LOC100286306 (Vacuolar proton pump subunit B), Zea mays

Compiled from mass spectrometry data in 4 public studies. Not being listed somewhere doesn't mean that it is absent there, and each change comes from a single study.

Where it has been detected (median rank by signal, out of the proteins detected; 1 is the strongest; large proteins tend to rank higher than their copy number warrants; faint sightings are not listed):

* root [#31 of 1000 (2 studies, 24 to 38)]
* root (Zea mays with Herbaspirillum seropedicae) [#62 of 1000 (1 study)]
* leaf [#120 of 1400 (2 studies, 46 to 200)]
* callus [#570 of 1400 (1 study)]
* embryo [#640 of 1700 (1 study)]

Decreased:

* mature zygotic embryos of maize Tuxpeño VS-535 vs immature zygotic embryos of maize Tuxpeño VS-535; mature embryo vs immature embryo: 1.6-fold (n=3)
* leaves of popcorn maize seedlings of the osmotic-sensitive inbred line 1877-3; PEG osmotic stress vs control in sensitive line: 1.6-fold (n=3)